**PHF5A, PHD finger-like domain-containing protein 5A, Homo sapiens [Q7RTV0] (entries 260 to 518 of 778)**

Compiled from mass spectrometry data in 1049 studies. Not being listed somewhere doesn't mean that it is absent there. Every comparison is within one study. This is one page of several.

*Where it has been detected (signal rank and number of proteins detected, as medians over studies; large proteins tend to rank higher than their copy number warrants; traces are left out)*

THP-1 cells (Homo sapiens with Semliki Forest virus) [rank 1500 of 4900 (1 study)]
SeAx cells [rank 1300 of 3500 (1 study)]
lung [rank 1700 of 5800 (5 studies, 1400 to 1700)]
HD-MB03 cells [rank 1400 of 4300 (2 studies, 860 to 2000)]
293T cells [rank 1600 of 5400 (2 studies, 1200 to 2000)]
HBEC3-KT cells [rank 1500 of 4600 (1 study)]
glioblastoma cells [rank 1800 of 6400 (5 studies, 1100 to 4400)]
iPSC-derived astrocytes (Homo sapiens with JC polyomavirus) [rank 1900 of 7600 (1 study)]
MIA PaCa-2 cells [rank 1600 of 5200 (11 studies, middle half 1100 to 1800)]
MOLM-13 cells [rank 1900 of 7600 (2 studies, 1200 to 2600)]
Huh7 cells (Homo sapiens with SARS coronavirus) [rank 1800 of 6500 (1 study)]
ECRF24 cells [rank 1300 of 3300 (1 study)]
pluripotent stem cell-derived neurons [rank 1400 of 4100 (1 study)]
intermediate monocytes [rank 1400 of 4100 (1 study)]
pancreatic stellate cells [rank 710 of 1000 (1 study)]
SET-2 cells [rank 1700 of 5900 (1 study)]
neural stem cells [rank 2000 of 8400 (2 studies, 1200 to 2800)]
SK-BR-3 cells [rank 1700 of 5700 (2 studies, 720 to 2600)]
frontal lobe [rank 1200 of 3000 (1 study)]
skin organoid epidermis [rank 1900 of 7100 (1 study)]
iPSC-derived neural cells [rank 2000 of 8300 (1 study)]
mammary epithelial and breast cancer cell lines [rank 1500 of 4300 (1 study)]
hTERT RPE-1 cells [rank 1900 of 7100 (3 studies, 1400 to 3100)]
THP-1 macrophages [rank 1600 of 4800 (9 studies, middle half 1300 to 1700)]
differentiated SH-SY5Y cells [rank 820 of 1300 (1 study)]
BPH1 cells [rank 900 of 1600 (1 study)]
U2OS cells [rank 1700 of 5400 (17 studies, middle half 1400 to 2300)]
HCT116 cells [rank 1700 of 5500 (30 studies, middle half 1000 to 2100)]
pericytes (Homo sapiens with Severe acute respiratory syndrome coronavirus 2) [rank 1800 of 6500 (1 study)]
IMR-32 cells [rank 1300 of 3200 (1 study)]
MCF7 cells [rank 1600 of 4600 (30 studies, middle half 1100 to 1900)]
A549-ACE2 cells [rank 1700 of 5700 (3 studies, 1000 to 4200)]
BT-474 cells [rank 1800 of 6100 (3 studies, 1700 to 2400)]
bone marrow leukemic blasts [rank 1100 of 2200 (1 study)]
luminal progenitor cells [rank 1800 of 5800 (1 study)]
pancreatic islets [rank 1600 of 4700 (3 studies, 1600 to 1700)]
iPSC-derived cardiac cells [rank 1900 of 6800 (1 study)]
pericytes (Homo sapiens with Human immunodeficiency virus 1 with Severe acute respiratory syndrome coronavirus 2) [rank 1900 of 6500 (1 study)]
AC16 cells [rank 1900 of 6500 (2 studies, 770 to 3000)]
293T cells (Homo sapiens with Severe acute respiratory syndrome coronavirus 2) [rank 2000 of 7600 (1 study)]
SK-N-SH cells [rank 1300 of 3300 (1 study)]
brain endothelial cells [rank 2200 of 8500 (1 study)]
frontal cortex [rank 1700 of 5500 (2 studies)]
MOLT-4 cells [rank 1700 of 5600 (2 studies, 1300 to 2200)]
A-498 cells [rank 1700 of 5300 (2 studies, 1200 to 2200)]
KYSE-270 cells [rank 2100 of 8300 (1 study)]
microglia [rank 2000 of 7200 (1 study)]
Caki-1 cells [rank 1200 of 2800 (2 studies, 1100 to 1400)]
PL45 cells [rank 1200 of 2500 (1 study)]
placental villi [rank 1300 of 3200 (1 study)]
WM-266-4 cells [rank 1200 of 2500 (1 study)]
iPSC-derived neuronal cells [rank 2100 of 7600 (1 study)]
MDA-MB-231 cells [rank 1500 of 4100 (36 studies, middle half 1100 to 1900)]
1BR3-hTERT cells [rank 2000 of 7400 (1 study)]
fibroblasts [rank 1900 of 6800 (5 studies, 1100 to 2700)]
aortic endothelial cells [rank 2200 of 8600 (1 study)]
differentiated neurons [rank 1300 of 3200 (1 study)]
OCI-AML3 cells [rank 1600 of 4300 (3 studies, 1300 to 2700)]
GAMG cells [rank 2000 of 7000 (2 studies, 1600 to 2400)]
ovarian tumor [rank 2000 of 7300 (3 studies, 1800 to 3400)]
SK-N-BE(2) cells (Homo sapiens with Human alphaherpesvirus 3) [rank 1800 of 5600 (1 study)]
NB4 cells [rank 1700 of 4900 (2 studies, 1200 to 2200)]
SK-N-SH cells (Homo sapiens with Japanese encephalitis virus) [rank 1400 of 3200 (1 study)]
U-87 MG cells [rank 1700 of 5200 (4 studies, 1600 to 2100)]
iPSC-derived myoblasts [rank 1800 of 5700 (1 study)]
Burkitt lymphoma tumor [rank 1700 of 4900 (1 study)]
CD4+CCR6+ T cells [rank 1700 of 5000 (1 study)]
coronary artery endothelial cells [rank 1700 of 4700 (3 studies, 1200 to 2000)]
HPAF-II cells [rank 1500 of 3800 (2 studies, 1300 to 1700)]
thoracic aorta [rank 2000 of 6800 (1 study)]
T47D cells [rank 1900 of 5900 (3 studies, 1300 to 2800)]
pericytes [rank 2000 of 6500 (1 study)]
2102Ep cells [rank 1400 of 3200 (1 study)]
T-REx-293 cells [rank 2300 of 8900 (1 study)]
cortical plate [rank 1200 of 2600 (1 study)]
A375 cells [rank 1900 of 6000 (12 studies, middle half 1500 to 2600)]
ARPE-19 cells [rank 2000 of 6600 (2 studies, 1300 to 2700)]
A431/CCKBR cells [rank 1500 of 3500 (1 study)]
EA.hy926 cells [rank 2200 of 7900 (2 studies, 2100 to 2200)]
pancreatic tumor [rank 2200 of 8200 (2 studies, 1400 to 3100)]
kidney [rank 1300 of 3000 (3 studies, 1300 to 1400)]
lentoid bodies [rank 2300 of 8700 (1 study)]
lung tumor [rank 2000 of 6600 (3 studies, 790 to 2200)]
iPSC-derived dopaminergic neurons [rank 2300 of 8800 (1 study)]
brain microvascular endothelial cells [rank 1700 of 4900 (5 studies, 1300 to 2300)]
SF188 cells [rank 1300 of 2800 (1 study)]
intrahepatic cholangiocarcinoma cell lines [rank 1300 of 2700 (1 study)]
SK-N-SH cells (Homo sapiens with West Nile virus) [rank 1400 of 3200 (1 study)]
HEK293A cells [rank 1700 of 4400 (1 study)]
embryoid bodies [rank 2100 of 7200 (1 study)]
K029A cells [rank 2000 of 6600 (1 study)]
motor cortex [rank 1400 of 3000 (1 study)]
KMS-34 cells [rank 1700 of 4700 (1 study)]
SU.86.86 cells [rank 2300 of 7900 (1 study)]
pancreatic duct-like organoids [rank 1800 of 5200 (2 studies, 1100 to 2600)]
DLD-1 cells [rank 1700 of 4200 (8 studies, middle half 1300 to 1900)]
lung endothelial cells [rank 2300 of 8500 (1 study)]
UM-UC-3 cells [rank 1600 of 4100 (2 studies, 1400 to 1900)]
MO3.13 cells [rank 1300 of 2400 (2 studies, 340 to 2200)]
prostate [rank 1800 of 4700 (2 studies, 1400 to 2100)]
acute myeloid leukemia cells [rank 1700 of 4300 (1 study)]
SUIT-2 cells [rank 1200 of 2300 (2 studies, 1000 to 1400)]
fibroblasts (Homo sapiens with Human betaherpesvirus 5) [rank 2100 of 6900 (1 study)]
kidney endothelial cells [rank 2400 of 8500 (1 study)]
liver endothelial cells [rank 2400 of 8400 (1 study)]
iPSC-derived midbrain progenitor cells [rank 2100 of 6700 (1 study)]
endothelial colony forming cells [rank 2400 of 8300 (1 study)]
Hs 578T cells [rank 2000 of 5800 (1 study)]
CD34+ bone marrow cells [rank 1700 of 4100 (1 study)]
Capan-2 cells [rank 1300 of 2400 (3 studies, 1200 to 1700)]
PeTa cells [rank 1600 of 3700 (1 study)]
blood outgrowth endothelial cells [rank 2400 of 8300 (1 study)]
jejunal enteroids [rank 2200 of 6700 (1 study)]
pancreas [rank 2100 of 6200 (3 studies, 1400 to 2800)]
WaGa cells (Homo sapiens with Merkel cell polyomavirus) [rank 1700 of 4200 (1 study)]
HPAC cells [rank 1300 of 2400 (3 studies, 1000 to 2600)]
cardiac endothelial cells [rank 2400 of 8400 (1 study)]
SK-MEL-28 cells [rank 2200 of 7000 (2 studies, 1200 to 3200)]
HMEC-1 cells [rank 1500 of 3300 (1 study)]
keratinocytes [rank 1700 of 4100 (6 studies, 1100 to 2300)]
Caco-2 cells [rank 2000 of 5700 (4 studies, 1400 to 2600)]
LNCaP AI cells [rank 2200 of 6700 (1 study)]
intestinal organoid monolayers (Homo sapiens with microbial community) [rank 2100 of 6300 (1 study)]
myospheres [rank 1300 of 2500 (1 study)]
RCC4 cells [rank 2200 of 6300 (1 study)]
Hs 766T cells [rank 1300 of 2400 (2 studies, 1200 to 1500)]
pancreatic cancer cells [rank 2100 of 6300 (3 studies, 1500 to 2200)]
umbilical vein endothelial cells [rank 2100 of 5900 (3 studies, 1800 to 3200)]
colon [rank 1900 of 4800 (3 studies, 1600 to 3300)]
metastatic pancreatic ductal adenocarcinoma tumor [rank 2300 of 7000 (1 study)]
pelvis [rank 2000 of 5400 (1 study)]
NB1 cells [rank 2500 of 8300 (2 studies, 2200 to 2800)]
C-28/I2 cells [rank 1700 of 3800 (1 study)]
cardiac organoids [rank 2000 of 5200 (2 studies, 1600 to 2400)]
PC-3 and PC-3M cells [rank 1400 of 2600 (1 study)]
U251 cells [rank 2000 of 5400 (3 studies, 940 to 2300)]
VM-Cub-1 cells [rank 1400 of 2400 (1 study)]
proximal tubular epithelial cells [rank 2200 of 6400 (1 study)]
OE19 cells [rank 1600 of 3200 (1 study)]
tumor pericytes [rank 2100 of 5600 (1 study)]
RC-K8 cells [rank 2500 of 7800 (1 study)]
ascending colon [rank 1300 of 2300 (1 study)]
fibroblasts (Homo sapiens with human cytomegalovirus) [rank 2300 of 6600 (1 study)]
Ewing sarcoma xenograft tumors (Homo sapiens with Mus musculus) [rank 2100 of 5600 (1 study)]
HPDE cells [rank 1400 of 2500 (1 study)]
2-cell embryo [rank 2200 of 6100 (1 study)]
A549-hACE2 cells (Homo sapiens with Severe acute respiratory syndrome coronavirus 2) [rank 2300 of 6700 (1 study)]
stem cell-derived cerebral organoids [rank 2100 of 5600 (1 study)]
colorectal cancer organoids [rank 2200 of 6200 (3 studies, 1200 to 2600)]
MDA-MB-468 cells [rank 2100 of 5600 (5 studies, 1700 to 3000)]
iPSC-derived cortical neurons [rank 2100 of 5500 (2 studies, 1300 to 2900)]
CFPAC-1 cells [rank 1300 of 2200 (2 studies, 1200 to 1500)]
cervical squamous cell carcinoma cells [rank 2300 of 6300 (1 study)]
retinal pigment epithelium [rank 2400 of 7100 (1 study)]
Kasumi-1 cells [rank 1900 of 4500 (3 studies, 1100 to 2300)]
iPS cells [rank 1800 of 3800 (4 studies, 1600 to 2100)]
BT-20 cells [rank 2600 of 8100 (1 study)]
head and neck squamous cell carcinoma tumor [rank 2700 of 9200 (1 study)]
jejunal enterocytes [rank 2200 of 6200 (1 study)]
cortical neurons [rank 1300 of 2200 (1 study)]
HEK293T cells (Homo sapiens with Severe acute respiratory syndrome coronavirus 2) [rank 2100 of 5200 (1 study)]
trophoblast stem cells [rank 2100 of 5200 (2 studies, 1300 to 2800)]
induced regulatory T cells [rank 1700 of 3500 (1 study)]
alveolar type 2 epithelial cells [rank 1500 of 2600 (1 study)]
liver metastasis [rank 2400 of 7000 (1 study)]
neutrophils [rank 1900 of 4100 (2 studies, 1500 to 2200)]
A549-hACE2 cells [rank 2400 of 6700 (1 study)]
iPSC-derived astrocytes [rank 2400 of 6800 (4 studies, 1800 to 3300)]
RPTEC/TERT1 cells [rank 1700 of 3300 (2 studies, 1300 to 2100)]
MKL-1 cells (Homo sapiens with Merkel cell polyomavirus) [rank 1800 of 3900 (1 study)]
midbrain organoids [rank 2300 of 6300 (1 study)]
astrocytes [rank 1800 of 4000 (3 studies, 1400 to 1900)]
A549 cells (Homo sapiens with Influenza A virus) [rank 2400 of 7100 (4 studies, 1400 to 3200)]
colorectal tumor [rank 2100 of 5100 (4 studies, 1800 to 4300)]
RPE1 cells [rank 1800 of 3800 (4 studies, 1400 to 2300)]
BxPC-3 cells [rank 1400 of 2400 (1 study)]
glioma stem cells [rank 2700 of 8500 (2 studies, 2000 to 3400)]
T2 cells [rank 2000 of 4700 (1 study)]
Huh-7 Lunet cells [rank 1500 of 2700 (1 study)]
Panc 10.05 cells [rank 2200 of 5500 (1 study)]
CuFi-5 cells [rank 1800 of 3700 (1 study)]
HUVEC [rank 2400 of 6500 (5 studies, 1500 to 2500)]
HBLAK cells [rank 1500 of 2400 (1 study)]
kidney tubular epithelial cells [rank 2900 of 9200 (1 study)]
interventricular septum [rank 2200 of 5400 (1 study)]
air-liquid interface bronchial epithelial cultures (Homo sapiens with Rhinovirus C) [rank 1300 of 1900 (1 study)]
T24 cells [rank 2000 of 4400 (4 studies, 500 to 3600)]
internal thoracic artery endothelial cells [rank 1600 of 3000 (1 study)]
synovial membrane [rank 2500 of 7000 (1 study)]
granulosa cells [rank 1900 of 4000 (4 studies, 1800 to 2300)]
dermal microvascular endothelial cells [rank 2500 of 6700 (2 studies, 1700 to 3200)]
fibroblasts (Homo sapiens with Murine respirovirus) [rank 2600 of 7300 (1 study)]
HFFF2 cells [rank 2500 of 6700 (1 study)]
monocytes [rank 1800 of 3400 (2 studies)]
THP-1 cells (Homo sapiens with Mycobacterium marinum) [rank 1700 of 3100 (1 study)]
stratum corneum [rank 1800 of 3500 (1 study)]
mature monocyte-derived dendritic cells (Homo sapiens with human herpesvirus 2) [rank 1900 of 3800 (1 study)]
monocyte-derived mature dendritic cells (Homo sapiens with Human alphaherpesvirus 2) [rank 1900 of 3900 (1 study)]
transplanted colon organoids [rank 2100 of 4700 (1 study)]
colon cancer cells [rank 2400 of 6100 (1 study)]
DKFZ-BT40 cells [rank 2300 of 5600 (1 study)]
monocyte-derived macrophages [rank 2200 of 5000 (8 studies, middle half 1800 to 2400)]
TIG-3 cells [rank 2500 of 6700 (1 study)]
RMG-1 cells [rank 1500 of 2500 (1 study)]
iPSC-derived macrophages [rank 2200 of 5300 (3 studies, 2100 to 2400)]
N/TERT keratinocytes [rank 2100 of 4700 (1 study)]
JSQ-3 cells [rank 1800 of 3300 (1 study)]
SW1990 cells [rank 2600 of 7000 (1 study)]
Caco-2 cells (Homo sapiens with Severe acute respiratory syndrome coronavirus 2) [rank 2200 of 5100 (4 studies, 1300 to 2700)]
HFFF-TERT fibroblasts (Homo sapiens with Vaccinia virus) [rank 2600 of 6900 (2 studies)]
H1975 cells [rank 1700 of 3000 (1 study)]
A549 cells (Homo sapiens with Simian adenovirus Y25 with Severe acute respiratory syndrome coronavirus 2) [rank 2500 of 6400 (1 study)]
monocyte-derived dendritic cells [rank 1400 of 2100 (1 study)]
HLE-B3 cells [rank 2100 of 4600 (1 study)]
blastocyst [rank 2400 of 5800 (1 study)]
skull bone marrow [rank 2100 of 4300 (1 study)]
jejunal mucosa [rank 2500 of 6400 (1 study)]
activated CD4+ T cells [rank 1900 of 3400 (1 study)]
cancer cell lines [rank 2600 of 6900 (2 studies, 1700 to 3600)]
HFFF-TERT fibroblasts (Homo sapiens with Human betaherpesvirus 5) [rank 2700 of 7000 (2 studies, 2400 to 2900)]
liver sinusoidal endothelial cells [rank 2600 of 6800 (1 study)]
HFFF-TERT fibroblasts [rank 2600 of 6900 (2 studies, 2600 to 2700)]
OECM-1 cells [rank 2600 of 6700 (1 study)]
LX-2 cells [rank 2700 of 7300 (2 studies, 1800 to 3600)]
kidney tubulointerstitium [rank 2600 of 6800 (1 study)]
primary hepatocytes [rank 2300 of 5400 (2 studies, 2000 to 2700)]
RD cells (Homo sapiens with Enterovirus A71) [rank 1600 of 2600 (1 study)]
thyroid gland [rank 2000 of 4000 (1 study)]
SW1710 cells [rank 1600 of 2500 (1 study)]
cardiac fibroblasts [rank 2000 of 3900 (1 study)]
HFF-1 cells (Homo sapiens with Monkeypox virus) [rank 1800 of 3000 (1 study)]
BJ-5ta cells [rank 2600 of 6400 (1 study)]
adipose-derived stem cells [rank 1800 of 3100 (1 study)]
bronchial epithelial cells [rank 2200 of 4600 (2 studies, 1700 to 2700)]
KGN cells [rank 2100 of 4100 (3 studies, 1700 to 2200)]
cancer-associated fibroblasts [rank 2700 of 6700 (2 studies, 1400 to 3900)]
cortical organoids [rank 2300 of 4900 (3 studies, 1400 to 3200)]
HFFF2 cells (Homo sapiens with Human betaherpesvirus 5) [rank 2700 of 6800 (1 study)]
monocyte-derived mature dendritic cells (Homo sapiens with Human alphaherpesvirus 1) [rank 2000 of 3900 (1 study)]
SKOV3-IP1 cells [rank 2600 of 6300 (1 study)]
LM3 cells [rank 2400 of 5300 (1 study)]
skin [rank 2100 of 4100 (2 studies, 1900 to 2400)]
iPSC-derived endothelial cells [rank 2700 of 6700 (1 study)]
endothelial cells [rank 2200 of 4300 (1 study)]
SQ20B cells [rank 1900 of 3200 (1 study)]
cultured cancer cells [rank 3100 of 8300 (1 study)]
NALM-6 cells [rank 3000 of 8100 (1 study)]
CD3+ T cells [rank 1900 of 3100 (1 study)]
diffuse intrinsic pontine glioma cells [rank 2100 of 3800 (1 study)]
AsPC-1 cells [rank 2100 of 4000 (3 studies, 1300 to 3100)]
SUM159PT cells [rank 2500 of 5600 (5 studies, 1300 to 3300)]
skull [rank 2400 of 5100 (1 study)]
DKFZ-BT66 cells [rank 2600 of 5700 (1 study)]
Ewing sarcoma cells [rank 2900 of 7300 (1 study)]
bone marrow mesenchymal progenitor cells [rank 2000 of 3500 (1 study)]
rectal cancer [rank 2200 of 4000 (1 study)]
epidermal keratinocytes [rank 2000 of 3400 (2 studies, 1900 to 2000)]
RPMI-8226 cells [rank 2400 of 4900 (3 studies, 770 to 2400)]
epithelial cells [rank 1800 of 2900 (1 study)]